ATP synthase subunit alpha (GLYMA_12G232000), Glycine max

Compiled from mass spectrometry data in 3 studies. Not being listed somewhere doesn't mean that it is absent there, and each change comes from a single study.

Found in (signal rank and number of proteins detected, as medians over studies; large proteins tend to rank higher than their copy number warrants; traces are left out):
leaf (Glycine max with Tetranychus urticae); no. 7 of 840 (1 study)
root; no. 430 of 5500 (1 study)
radicle; no. 1600 of 3100 (1 study)